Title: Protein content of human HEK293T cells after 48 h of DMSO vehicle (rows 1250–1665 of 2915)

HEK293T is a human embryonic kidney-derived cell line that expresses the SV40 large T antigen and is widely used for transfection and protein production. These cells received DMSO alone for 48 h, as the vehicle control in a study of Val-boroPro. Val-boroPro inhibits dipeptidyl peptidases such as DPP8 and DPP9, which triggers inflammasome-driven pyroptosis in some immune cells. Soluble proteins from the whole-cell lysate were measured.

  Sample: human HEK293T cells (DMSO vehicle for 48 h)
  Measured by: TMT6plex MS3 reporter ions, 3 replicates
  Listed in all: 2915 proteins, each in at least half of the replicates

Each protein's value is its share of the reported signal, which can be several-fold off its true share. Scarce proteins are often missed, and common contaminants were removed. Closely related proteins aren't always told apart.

Rank,Gene,Description,Amount (%)
1250,OCIAD1,OCIA domain-containing protein 1,0.018
1251,ERO1A,ERO1-like protein alpha,0.018
1252,HEL-S-91n,Epididymis secretory sperm binding protein Li 91n,0.018
1253,IDH3B,Isocitrate dehydrogenase,0.018
1254,C19orf53,Leydig cell tumor 10 kDa protein homolog,0.018
1255,PPP1R10,FB19 protein,0.018
1256,PSMD14,26S proteasome non-ATPase regulatory subunit 14,0.018
1257,DAZAP1,DAZ associated protein 1 isoform 1,0.018
1258,HMGB3,High mobility group protein B3,0.018
1259,DDT,D-dopachrome decarboxylase,0.018
1260,TMED5,Transmembrane emp24 domain-containing protein 5,0.017
1261,ADD1,Alpha-adducin,0.017
1262,PSMD4,26S proteasome non-ATPase regulatory subunit 4,0.017
1263,MRPL40,Large ribosomal subunit protein mL40,0.017
1264,Q59EJ5,Glutathione S-transferase,0.017
1265,NDUFB10,"NADH dehydrogenase (Ubiquinone) 1 beta subcomplex, 10, 22kDa, isoform CRA_b",0.017
1266,TIPRL,TIP41-like protein,0.017
1267,AKAP12,A-kinase anchor protein 12,0.017
1268,B4E2A6,"cDNA FLJ55508, highly similar to Sad1/unc-84-like protein 2",0.017
1269,B2RAH7,"cDNA, FLJ94921, highly similar to Homo sapiens prolyl endopeptidase (PREP), mRNA",0.017
1270,CPSF2,"Cleavage and polyadenylation specific factor 2, 100kDa, isoform CRA_a",0.017
1271,RBM3,"RNA binding motif (RNP1, RRM) protein 3, isoform CRA_c",0.017
1272,A8K6X9,"cDNA FLJ76427, highly similar to Homo sapiens SH2 domain binding protein 1 (tetratricopeptide repeat containing) (SH2BP1), mRNA",0.017
1273,MAPRE2,Microtubule-associated protein RP/EB family member 2,0.017
1274,C19orf70,MICOS complex subunit MIC13,0.017
1275,SMARCB1,SWI/SNF-related matrix-associated actin-dependent regulator of chromatin subfamily B member 1,0.017
1276,NOLA1,H/ACA ribonucleoprotein complex subunit,0.017
1277,B2RDP6,"cDNA, FLJ96709, highly similar to Homo sapiens glutamate rich WD repeat protein GRWD (GRWD), mRNA",0.017
1278,SCPEP1,Retinoid-inducible serine carboxypeptidase,0.017
1279,PRRC2C,Protein PRRC2C,0.017
1280,YARS2,"Tyrosine--tRNA ligase, mitochondrial",0.017
1281,RPL36,Large ribosomal subunit protein eL36,0.017
1282,DIABLO,Diablo-like protein isoform 1,0.017
1283,SMS,Spermine synthase,0.017
1284,NGDN,Neuroguidin,0.017
1285,IPO9,Importin-9,0.017
1286,GALNT2,Polypeptide N-acetylgalactosaminyltransferase,0.017
1287,NPC2,Epididymal secretory protein E1,0.017
1288,UQCRQ,Cytochrome b-c1 complex subunit 8,0.017
1289,PECI,PECI protein,0.017
1290,Q53YP0,PreS1 binding protein,0.017
1291,PAK2,Serine/threonine-protein kinase PAK 2,0.017
1292,AK4,"Adenylate kinase 4, mitochondrial",0.017
1293,DDX52,Probable ATP-dependent RNA helicase DDX52,0.017
1294,NOL9,Polynucleotide 5'-hydroxyl-kinase NOL9,0.017
1295,MTPN,Myotrophin,0.017
1296,TP53BP1,TP53-binding protein 1,0.017
1297,THOC1,THO complex subunit 1,0.017
1298,BRD2,Bromodomain-containing protein 2,0.017
1299,RRP7A,Ribosomal RNA-processing protein 7 homolog A,0.017
1300,FERMT2,Fermitin family homolog 2,0.017
1301,ME2,"NAD-dependent malic enzyme, mitochondrial",0.016
1302,B3KNN9,"cDNA FLJ30070 fis, clone ASTRO2000046, highly similar to CD166 ANTIGEN",0.016
1303,HCCS,Cytochrome c heme lyase,0.016
1304,WTAP,Pre-mRNA-splicing regulator WTAP,0.016
1305,PDAP1,28 kDa heat- and acid-stable phosphoprotein,0.016
1306,TRIP13,Pachytene checkpoint protein 2 homolog,0.016
1307,CLPP,"ATP-dependent Clp protease proteolytic subunit, mitochondrial",0.016
1308,RPL7L1,"Ribosomal protein L7-like 1, isoform CRA_b",0.016
1309,COLGALT1,Procollagen galactosyltransferase 1,0.016
1310,CCDC6,CCDC6 protein,0.016
1311,CDKN2A,Cyclin-dependent kinase inhibitor 2A,0.016
1312,CWC15,Spliceosome-associated protein CWC15 homolog,0.016
1313,TPD52L2,Tumor protein D54,0.016
1314,WDR33,pre-mRNA 3' end processing protein WDR33,0.016
1315,DECR1,"2,4-dienoyl CoA reductase 1, mitochondrial, isoform CRA_b",0.016
1316,ATXN10,Ataxin-10,0.016
1317,RBM42,RNA-binding protein 42,0.016
1318,MBNL1,Muscleblind-like protein 1,0.016
1319,SFRS5,"Splicing factor, arginine/serine-rich 5, isoform CRA_a",0.016
1320,RFC4,Replication factor C subunit 4,0.016
1321,POLR1E,DNA-directed RNA polymerase I subunit RPA49,0.016
1322,ENAH,Protein enabled homolog,0.016
1323,DKFZp686E1899,Uncharacterized protein DKFZp686E1899,0.016
1324,GTPBP10,GTP-binding protein 10,0.016
1325,B3KXW5,"cDNA FLJ46199 fis, clone TESTI4007965, highly similar to AP-1 complex subunit gamma-1",0.016
1326,THOC6,THO complex subunit 6,0.016
1327,CAT,Catalase,0.016
1328,PPP1CC,Serine/threonine-protein phosphatase PP1-gamma catalytic subunit,0.016
1329,AGL,"Amylo-alpha-1, 6-glucosidase, 4-alpha-glucanotransferaseprovided",0.016
1330,NDUFV2,"NADH dehydrogenase [ubiquinone] flavoprotein 2, mitochondrial",0.016
1331,MRPS23,Small ribosomal subunit protein mS23,0.016
1332,CPSF1,Cleavage and polyadenylation specificity factor subunit 1,0.016
1333,HAT1,Histone acetyltransferase type B catalytic subunit,0.016
1334,PEX19,Peroxisomal biogenesis factor 19 isoform 1,0.016
1335,BCCIP,BRCA2 and CDKN1A-interacting protein,0.016
1336,A0A140VJP2,Testicular tissue protein Li 118,0.016
1337,COPZ1,Coatomer subunit zeta-1,0.016
1338,SLIT2,Slit homolog 2 protein,0.016
1339,SCAF4,SR-related and CTD-associated factor 4,0.016
1340,FDXR,"NADPH:adrenodoxin oxidoreductase, mitochondrial",0.016
1341,PITPNB,Phosphatidylinositol transfer protein beta isoform,0.016
1342,AKR7A2,Aflatoxin B1 aldehyde reductase member 2,0.016
1343,AATF,Protein AATF,0.016
1344,YTHDF2,YTH domain-containing family protein 2,0.016
1345,NDUFB6,NADH dehydrogenase [ubiquinone] 1 beta subcomplex subunit 6,0.016
1346,DYNC1I2,Cytoplasmic dynein 1 intermediate chain 2,0.016
1347,RRP8,Ribosomal RNA-processing protein 8,0.016
1348,EDF1,Endothelial differentiation-related factor 1,0.016
1349,NDUFA8,NADH dehydrogenase [ubiquinone] 1 alpha subcomplex subunit 8,0.015
1350,UBE2D3,Ubiquitin-conjugating enzyme E2 D3,0.015
1351,LEMD3,Inner nuclear membrane protein Man1,0.015
1352,A8K670,Nitric oxide synthase-interacting protein,0.015
1353,DNAJB1,DnaJ homolog subfamily B member 1,0.015
1354,COPG2,Coatomer subunit gamma-2,0.015
1355,CAB39,Calcium-binding protein 39,0.015
1356,MRPS34,"28S ribosomal protein S34, mitochondrial",0.015
1357,SEC61B,Protein transport protein Sec61 subunit beta,0.015
1358,Q59GM9,"Alpha-1,4 glucan phosphorylase",0.015
1359,NHP2,H/ACA ribonucleoprotein complex subunit 2,0.015
1360,UGGT1,UDP-glucose:glycoprotein glucosyltransferase 1,0.015
1361,POLR2L,"DNA-directed RNA polymerases I, II, and III subunit RPABC5",0.015
1362,RIOX2,Ribosomal oxygenase 2,0.015
1363,NDUFS5,NADH dehydrogenase [ubiquinone] iron-sulfur protein 5,0.015
1364,AP2S1,AP-2 complex subunit sigma,0.015
1365,UFC1,Ubiquitin-fold modifier-conjugating enzyme 1,0.015
1366,RNF40,E3 ubiquitin-protein ligase BRE1B,0.015
1367,CUL3,Cullin-3,0.015
1368,SRI,Sorcin,0.015
1369,B3KTT0,"cDNA FLJ38675 fis, clone IMR322000243, highly similar to Nucleoporin Nup43",0.015
1370,SMAP,Small acidic protein,0.015
1371,NUP188,Nucleoporin NUP188,0.015
1372,RALA,Ras-related protein Ral-A,0.015
1373,NDUFA6,NADH dehydrogenase [ubiquinone] 1 alpha subcomplex subunit 6,0.015
1374,COIL,Coilin,0.015
1375,ATP6V1B2,"V-type proton ATPase subunit B, brain isoform",0.015
1376,DKFZp686O0870,Uncharacterized protein DKFZp686O0870,0.015
1377,EPB41,Protein 4.1,0.015
1378,NUTF2,Nuclear transport factor 2,0.015
1379,SLC25A11,Mitochondrial 2-oxoglutarate/malate carrier protein,0.015
1380,AP3B1,Adaptor-related protein complex 3 beta 1 subunit isoform 1,0.015
1381,ZMAT2,Zinc finger matrin-type protein 2,0.015
1382,CELF1,"CUG triplet repeat, RNA binding protein 1, isoform CRA_c",0.015
1383,UTP15,U3 small nucleolar RNA-associated protein 15 homolog,0.015
1384,HDAC1,Histone deacetylase,0.015
1385,DHCR7,7-dehydrocholesterol reductase isoform 1,0.015
1386,PPP2R2A,Serine/threonine-protein phosphatase 2A 55 kDa regulatory subunit B alpha isoform,0.015
1387,MRPS31,Small ribosomal subunit protein mS31,0.015
1388,UBE2I,SUMO-conjugating enzyme UBC9,0.015
1389,HDHD5,Haloacid dehalogenase-like hydrolase domain-containing 5,0.015
1390,MRPL4,"39S ribosomal protein L4, mitochondrial",0.015
1391,ANP32E,Acidic leucine-rich nuclear phosphoprotein 32 family member E,0.015
1392,FAM98B,Protein FAM98B,0.015
1393,PFN2,Profilin,0.015
1394,HEL-75,Epididymis luminal protein 75,0.015
1395,XPNPEP1,Xaa-Pro aminopeptidase 1,0.015
1396,RBBP4,Histone-binding protein RBBP4,0.015
1397,ZNF512,Zinc finger protein 512,0.015
1398,ATP5F1E,"ATP synthase F(1) complex subunit epsilon, mitochondrial",0.014
1399,A8K6T5,"cDNA FLJ75144, highly similar to Homo sapiens ash2 (absent, small, or homeotic)-like (ASH2L), mRNA",0.014
1400,TFG/ALK,Tyrosine-protein kinase receptor,0.014
1401,ATP6V0D1,V-type proton ATPase subunit,0.014
1402,EIF2AK2,"Interferon-induced, double-stranded RNA-activated protein kinase",0.014
1403,B2R9T9,"cDNA, FLJ94551",0.014
1404,STK26,Serine/threonine-protein kinase 26,0.014
1405,HNRNPCL4,Heterogeneous nuclear ribonucleoprotein C like 4,0.014
1406,MRPS25,Small ribosomal subunit protein mS25,0.014
1407,MRPS5,Small ribosomal subunit protein uS5m,0.014
1408,SEPTIN9,Septin-9,0.014
1409,Q13850,Peripheral benzodiazepine receptor,0.014
1410,ELAC2,"ElaC homolog 2 (E. coli), isoform CRA_b",0.014
1411,MRPL1,Large ribosomal subunit protein uL1m,0.014
1412,VPS29,Vacuolar protein sorting-associated protein 29,0.014
1413,SEC23A,Protein transport protein Sec23A,0.014
1414,EARS2,"Nondiscriminating glutamyl-tRNA synthetase EARS2, mitochondrial",0.014
1415,RTCA,RNA 3'-terminal phosphate cyclase,0.014
1416,AASDHPPT,L-aminoadipate-semialdehyde dehydrogenase-phosphopantetheinyl transferase,0.014
1417,DNAJC11,DnaJ homolog subfamily C member 11,0.014
1418,RALB,Ras-related protein Ral-B,0.014
1419,PTCD3,Small ribosomal subunit protein mS39,0.014
1420,PURA,Transcriptional activator protein Pur-alpha,0.014
1421,DENR,Density-regulated protein,0.014
1422,LRRC47,Leucine-rich repeat-containing protein 47,0.014
1423,NDUFA13,NADH dehydrogenase [ubiquinone] 1 alpha subcomplex subunit 13,0.014
1424,NUCB2,"Nucleobindin 2, isoform CRA_b",0.014
1425,STX4,Syntaxin-4,0.014
1426,HDDC2,5'-deoxynucleotidase HDDC2,0.014
1427,RPS15A,Small ribosomal subunit protein uS8,0.014
1428,ACAA1,"3-ketoacyl-CoA thiolase, peroxisomal",0.014
1429,QNG1,Queuosine 5'-phosphate N-glycosylase/hydrolase,0.014
1430,ATAD2,"ATPase family, AAA domain containing 2, isoform CRA_c",0.014
1431,RPP30,Ribonuclease P protein subunit p30,0.014
1432,CORO1B,Coronin-1B,0.014
1433,MRPL43,Large ribosomal subunit protein mL43,0.014
1434,NRDC,Nardilysin,0.014
1435,PIN1,Peptidyl-prolyl cis-trans isomerase NIMA-interacting 1,0.014
1436,GLRX5,"Glutaredoxin-related protein 5, mitochondrial",0.014
1437,COA7,Cytochrome c oxidase assembly factor 7,0.013
1438,PEDS1-UBE2V1,HCG2044781,0.013
1439,TUBB2B,Tubulin beta-2B chain,0.013
1440,B2RD79,"cDNA, FLJ96494, highly similar to Homo sapiens ubiquitin specific peptidase 14 (tRNA-guanine transglycosylase) (USP14), mRNA",0.013
1441,B7Z6L0,Annexin,0.013
1442,PPIF,Peptidyl-prolyl cis-trans isomerase,0.013
1443,ATP5F1D,"ATP synthase F(1) complex subunit delta, mitochondrial",0.013
1444,ATP5ME,"ATP synthase F(0) complex subunit e, mitochondrial",0.013
1445,B2R6Y1,Histone H3,0.013
1446,SRPRA,Signal recognition particle receptor subunit alpha,0.013
1447,TWF2,Twinfilin-2,0.013
1448,PFDN6,"Prefoldin subunit 6, isoform CRA_b",0.013
1449,MYO1B,Unconventional myosin-Ib,0.013
1450,RAB6A,Ras-related protein Rab-6A,0.013
1451,DFFA,DNA fragmentation factor subunit alpha,0.013
1452,B4E284,"cDNA FLJ51188, highly similar to N-acetylglucosamine-6-sulfatase (EC3.1.6.14)",0.013
1453,CSNK2A2,Casein kinase II subunit alpha',0.013
1454,B4DMM7,"cDNA FLJ59722, highly similar to Retinoblastoma-binding protein 5",0.013
1455,NDUFS7,"NADH dehydrogenase [ubiquinone] iron-sulfur protein 7, mitochondrial",0.013
1456,PC,Pyruvate carboxylase,0.013
1457,NOL7,"Nucleolar protein 7, 27kDa, isoform CRA_a",0.013
1458,TUBB6,Tubulin beta-6 chain,0.013
1459,B3KNS8,"cDNA FLJ30322 fis, clone BRACE2006703, highly similar to Surfeit locus protein 6",0.013
1460,INCENP,Inner centromere protein,0.013
1461,GET3,ATPase GET3,0.013
1462,RAB21,"RAB21, member RAS oncogene family, isoform CRA_a",0.013
1463,SPEN,Msx2-interacting protein,0.013
1464,ITPA,Nucleotide diphosphatase,0.013
1465,RFC2,Replication factor C 2 isoform 1,0.013
1466,GGCT,Gamma-glutamylcyclotransferase,0.013
1467,HEL-S-115,SH3 domain-binding glutamic acid-rich-like protein,0.013
1468,MRI1,Methylthioribose-1-phosphate isomerase,0.013
1469,CDK11B,Cyclin-dependent kinase 11B,0.013
1470,XAB2,Pre-mRNA-splicing factor SYF1,0.013
1471,A0A087WV05,c-Myc-binding protein,0.013
1472,HEL-S-80p,Serine/threonine-protein phosphatase,0.013
1473,OSBP,Oxysterol-binding protein 1,0.013
1474,C10orf70,"Chromosome 10 open reading frame 70, isoform CRA_b",0.013
1475,NIPBL,Transcriptional regulator,0.013
1476,SCRIB,Protein scribble homolog,0.013
1477,COA6,Cytochrome c oxidase assembly factor 6 homolog,0.013
1478,YBX3,Y-box-binding protein 3,0.013
1479,BUD31,Protein BUD31 homolog,0.013
1480,PDLIM1,PDZ and LIM domain protein 1,0.013
1481,YTHDC1,YTH domain-containing protein 1,0.013
1482,UBE2E1,Ubiquitin-conjugating enzyme E2 E1,0.013
1483,LSM8,"LSM8 homolog, U6 small nuclear RNA associated (S. cerevisiae)",0.013
1484,SPTLC2,"Serine palmitoyltransferase, long chain base subunit 2, isoform CRA_a",0.013
1485,DPM1,Dolichol-phosphate mannosyltransferase subunit 1,0.013
1486,SKP1,S-phase kinase-associated protein 1,0.013
1487,IMP3,U3 small nucleolar ribonucleoprotein protein IMP3,0.013
1488,PLOD1,"Procollagen-lysine,2-oxoglutarate 5-dioxygenase 1",0.013
1489,REEP5,Receptor expression-enhancing protein 5,0.013
1490,ADK,Adenosine kinase,0.013
1491,MRPL21,Large ribosomal subunit protein bL21m,0.013
1492,HEL-S-299,"Abhydrolase domain containing 14B, isoform CRA_a",0.012
1493,GNAI3,Guanine nucleotide-binding protein G(i) subunit alpha-3,0.012
1494,COA3,"Cytochrome c oxidase assembly factor 3 homolog, mitochondrial",0.012
1495,PALS2,Protein PALS2,0.012
1496,DKFZp686O2396,"Chromosome 14 open reading frame 111, isoform CRA_c",0.012
1497,CPVL,Carboxypeptidase,0.012
1498,CNOT1,CCR4-NOT transcription complex subunit 1,0.012
1499,PRPF38B,Pre-mRNA-splicing factor 38B,0.012
1500,DDRGK1,DDRGK domain-containing protein 1,0.012
1501,EXOSC2,Exosome complex component RRP4,0.012
1502,EIF4E,Eukaryotic translation initiation factor 4E,0.012
1503,A0A140VJR2,Testicular tissue protein Li 138,0.012
1504,HEBP2,HEBP2 protein,0.012
1505,UBE2K,Ubiquitin-conjugating enzyme E2 K,0.012
1506,KIN,DNA/RNA-binding protein KIN17,0.012
1507,IGF2BP2,Insulin-like growth factor 2 mRNA-binding protein 2,0.012
1508,TJP1,"Tight junction protein 1 (Zona occludens 1), isoform CRA_a",0.012
1509,MIA3,Transport and Golgi organization protein 1 homolog,0.012
1510,COX7A2,"Cytochrome c oxidase subunit 7A2, mitochondrial",0.012
1511,NDUFAF2,NADH dehydrogenase [ubiquinone] 1 alpha subcomplex assembly factor 2,0.012
1512,SKIC8,Superkiller complex protein 8,0.012
1513,ATL2,Atlastin-2,0.012
1514,OXSR1,"Oxidative-stress responsive 1, isoform CRA_a",0.012
1515,NDUFA2,NADH dehydrogenase [ubiquinone] 1 alpha subcomplex subunit 2,0.012
1516,FANCI,"Fanconi anemia, complementation group I",0.012
1517,DBT,"Lipoamide acyltransferase component of branched-chain alpha-keto acid dehydrogenase complex, mitochondrial",0.012
1518,RSU1,RSU1 protein,0.012
1519,A0A140VJF4,Biliverdin reductase A,0.012
1520,AUP1,Lipid droplet-regulating VLDL assembly factor AUP1,0.012
1521,FAM50A,Protein FAM50A,0.012
1522,UBLCP1,Ubiquitin-like domain-containing CTD phosphatase 1,0.012
1523,B2R7X3,"cDNA, FLJ93645, highly similar to Homo sapiens chromatin assembly factor 1, subunit B (p60) (CHAF1B),mRNA",0.012
1524,HEL-S-129m,Epididymis secretory sperm binding protein Li 129m,0.012
1525,EXOSC9,Exosome complex component RRP45,0.012
1526,TOMM34,Mitochondrial import receptor subunit TOM34,0.012
1527,ZNF598,E3 ubiquitin-protein ligase ZNF598,0.012
1528,CLIC4,Chloride intracellular channel protein,0.012
1529,B2R657,Annexin,0.012
1530,GPATCH4,G patch domain-containing protein 4,0.012
1531,IPO8,Importin-8,0.012
1532,DHX36,ATP-dependent DNA/RNA helicase DHX36,0.012
1533,ESD,S-formylglutathione hydrolase,0.012
1534,SPAG9,C-Jun-amino-terminal kinase-interacting protein 4,0.012
1535,B2RBD5,Tubulin beta chain,0.012
1536,HINT1,Adenosine 5'-monophosphoramidase HINT1,0.012
1537,GK,Glycerol kinase,0.012
1538,SNAP29,Synaptosomal-associated protein 29,0.012
1539,ATP6V0A2,V-type proton ATPase 116 kDa subunit a 2,0.012
1540,SRM,Spermidine synthase,0.012
1541,STIM1,STIM1L,0.012
1542,PPT1,Palmitoyl-protein thioesterase 1,0.012
1543,RAB2A,Ras-related protein Rab-2A,0.012
1544,SCAF11,Protein SCAF11,0.012
1545,PLOD2,"Procollagen-lysine,2-oxoglutarate 5-dioxygenase 2",0.012
1546,PTRH2,"Peptidyl-tRNA hydrolase 2, mitochondrial",0.012
1547,ADRM1,Proteasomal ubiquitin receptor ADRM1,0.012
1548,PSMD7,26S proteasome non-ATPase regulatory subunit 7,0.012
1549,LARS2,"Leucine--tRNA ligase, mitochondrial",0.012
1550,FABP5,Fatty acid-binding protein 5,0.012
1551,LAMP2,Lysosome-associated membrane glycoprotein 2,0.012
1552,SART3,"Spliceosome associated factor 3, U4/U6 recycling protein",0.012
1553,NOL8,"Nucleolar protein 8, isoform CRA_a",0.012
1554,PRXL2A,Peroxiredoxin-like 2A,0.012
1555,DPF2,Zinc finger protein ubi-d4,0.012
1556,SMNDC1,Survival of motor neuron-related-splicing factor 30,0.012
1557,UCHL5,Ubiquitin carboxyl-terminal hydrolase,0.012
1558,MRPL13,Large ribosomal subunit protein uL13m,0.012
1559,MRPL41,Large ribosomal subunit protein mL41,0.012
1560,CUL1,Cullin-1,0.012
1561,GLG1,Golgi apparatus protein 1,0.012
1562,SPOUT1,28S rRNA (uridine-N(3))-methyltransferase,0.012
1563,HSPA14,Heat shock 70 kDa protein 14,0.012
1564,FDX1,"Adrenodoxin, mitochondrial",0.012
1565,PPIL4,Peptidyl-prolyl cis-trans isomerase-like 4,0.012
1566,A8K9K8,rRNA adenine N(6)-methyltransferase,0.012
1567,B4DKM0,"cDNA FLJ51883, highly similar to Mitochondrial 39S ribosomal protein L3",0.012
1568,POGZ,Pogo transposable element with ZNF domain,0.012
1569,CTNNBL1,Beta-catenin-like protein 1,0.011
1570,TBCE,Tubulin-specific chaperone E,0.011
1571,FMR1,Fragile X messenger ribonucleoprotein 1,0.011
1572,ZBTB33,Transcriptional regulator Kaiso,0.011
1573,CDC27,Cell division cycle protein 27 homolog,0.011
1574,UTRN,Utrophin,0.011
1575,SRCAP,Helicase SRCAP,0.011
1576,EIF6,Eukaryotic translation initiation factor 6,0.011
1577,SPTBN2,"Spectrin beta chain, non-erythrocytic 2",0.011
1578,PARN,Poly(A)-specific ribonuclease PARN,0.011
1579,IKBIP,Inhibitor of nuclear factor kappa-B kinase-interacting protein,0.011
1580,TMEM205,Transmembrane protein 205,0.011
1581,DHCR24,Delta(24)-sterol reductase,0.011
1582,ACOT2,"Acyl-coenzyme A thioesterase 2, mitochondrial",0.011
1583,B7Z6S9,Glucosylceramidase,0.011
1584,NCBP2,Nuclear cap-binding protein subunit 2,0.011
1585,UMPS,Uridine monophosphate synthetase isoform I,0.011
1586,ARGLU1,Arginine and glutamate-rich protein 1,0.011
1587,GEMIN4,Gem (Nuclear organelle) associated protein 4,0.011
1588,SIGMAR1,Sigma non-opioid intracellular receptor 1,0.011
1589,RPA2,Replication protein A 32 kDa subunit,0.011
1590,NOL10,Nucleolar protein 10,0.011
1591,NR2F1,COUP transcription factor 1,0.011
1592,HMG20A,High mobility group protein 20A,0.011
1593,MRPS6,Small ribosomal subunit protein bS6m,0.011
1594,SPTLC1,Serine palmitoyltransferase 1,0.011
1595,CYB5A,Cytochrome b5,0.011
1596,THOP1,Thimet oligopeptidase,0.011
1597,DDX20,DEAD (Asp-Glu-Ala-Asp) box polypeptide 20,0.011
1598,PGM2,Phosphopentomutase,0.011
1599,NCSTN,Nicastrin,0.011
1600,TOMM20,"Translocase of outer mitochondrial membrane 20 homolog (Yeast), isoform CRA_a",0.011
1601,MAP2K1,Dual specificity mitogen-activated protein kinase kinase 1,0.011
1602,E5KN59,Peptidyl-prolyl cis-trans isomerase D,0.011
1603,CDK4,Cyclin-dependent kinase 4,0.011
1604,QKI,KH domain-containing RNA-binding protein QKI,0.011
1605,DDX49,Probable ATP-dependent RNA helicase DDX49,0.011
1606,DHRS7,Dehydrogenase/reductase SDR family member 7,0.011
1607,NCAPG,Condensin complex subunit 3,0.011
1608,POM121,Nuclear envelope pore membrane protein POM 121,0.011
1609,B3KPX5,"cDNA FLJ32418 fis, clone SKMUS2000863, weakly similar to PROBABLE ASPARAGINYL-TRNA SYNTHETASE (EC 6.1.1.22)",0.011
1610,B2R983,"cDNA, FLJ94267, highly similar to Homo sapiens glutathione S-transferase omega 1 (GSTO1), mRNA",0.011
1611,AARS2,"Alanine--tRNA ligase, mitochondrial",0.011
1612,ISOC2,Isochorismatase domain-containing protein 2,0.011
1613,RAB3GAP2,Rab3 GTPase-activating protein non-catalytic subunit,0.011
1614,SRP54,Signal recognition particle subunit SRP54,0.011
1615,ND4,NADH-ubiquinone oxidoreductase chain 4,0.011
1616,LPCAT1,Lysophosphatidylcholine acyltransferase 1,0.011
1617,L7N2F9,V-SNARE coiled-coil homology domain-containing protein,0.011
1618,hCG_23833,"HCG23833, isoform CRA_b",0.011
1619,MYDGF,Myeloid-derived growth factor,0.011
1620,FAM162A,Protein FAM162A,0.011
1621,N-PAC,"Cytokine-like nuclear factor n-pac, isoform CRA_a",0.011
1622,PGM1,Phosphoglucomutase-1,0.011
1623,PDE12,"2',5'-phosphodiesterase 12",0.011
1624,COTL1,Coactosin-like protein,0.011
1625,B2RC06,"cDNA, FLJ95791, highly similar to Homo sapiens aurora kinase B (AURKB), mRNA",0.011
1626,EIF3J,Eukaryotic translation initiation factor 3 subunit J,0.011
1627,HEL162,Epididymis luminal protein 162,0.011
1628,TXLNA,Alpha-taxilin,0.011
1629,TIMM9,"Translocase of inner mitochondrial membrane 9 homolog (Yeast), isoform CRA_a",0.011
1630,UAP1,UDP-N-acetylhexosamine pyrophosphorylase,0.011
1631,ELOC,Elongin-C,0.011
1632,ACADSB,"Short/branched chain specific acyl-CoA dehydrogenase, mitochondrial",0.011
1633,B4DVA7,Beta-hexosaminidase,0.011
1634,CDH2,"Cadherin 2, type 1, N-cadherin (Neuronal), isoform CRA_b",0.011
1635,PHIP,PH-interacting protein,0.011
1636,A8K5B6,Helicase-like transcription factor,0.011
1637,P4HA1,Prolyl 4-hydroxylase subunit alpha-1,0.011
1638,NRAS,Neuroblastoma RAS viral (V-ras) oncogene homolog,0.011
1639,VTA1,Vacuolar protein sorting-associated protein VTA1 homolog,0.011
1640,B2RBM8,"cDNA, FLJ95596, highly similar to Homo sapiens activity-dependent neuroprotector (ADNP), mRNA",0.01
1641,FDFT1,Squalene synthase,0.01
1642,USP48,Ubiquitin carboxyl-terminal hydrolase 48,0.01
1643,SRP19,Signal recognition particle 19 kDa protein,0.01
1644,MRPL9,Large ribosomal subunit protein bL9m,0.01
1645,ASAH1,"N-acylsphingosine amidohydrolase (Acid ceramidase) 1, isoform CRA_c",0.01
1646,RPA3,"Replication protein A3, 14kDa",0.01
1647,ACTR2,Actin-related protein 2,0.01
1648,SMPD4,Sphingomyelin phosphodiesterase 4,0.01
1649,NDUFC2,NADH dehydrogenase [ubiquinone] 1 subunit C2,0.01
1650,B3KM68,"cDNA FLJ10398 fis, clone NT2RM4000349, highly similar to Homo sapiens basic leucine zipper and W2 domains 2 (BZW2), mRNA",0.01
1651,B2R4N3,"cDNA, FLJ92155, highly similar to Homo sapiens ubiquitin-like 5 (UBL5), mRNA",0.01
1652,NUDCD2,NudC domain-containing protein 2,0.01
1653,FKBP5,Peptidyl-prolyl cis-trans isomerase FKBP5,0.01
1654,PTBP3,Polypyrimidine tract-binding protein 3,0.01
1655,BAG6,Large proline-rich protein BAG6,0.01
1656,TPX2,Targeting protein for Xklp2,0.01
1657,PRKACA,"Protein kinase, cAMP-dependent, catalytic, alpha, isoform CRA_c",0.01
1658,MXRA7,Matrix-remodeling-associated protein 7,0.01
1659,GRB2,Growth factor receptor-bound protein 2,0.01
1660,MTX2,Metaxin-2,0.01
1661,MRM3,"rRNA methyltransferase 3, mitochondrial",0.01
1662,B4DS14,"cDNA FLJ55519, highly similar to Kinesin light chain 1",0.01
1663,NEDD8-MDP1,NEDD8-MDP1 readthrough,0.01
1664,AQR,"Aquarius homolog (Mouse), isoform CRA_b",0.01
1665,SLC25A22,Mitochondrial glutamate carrier 1,0.01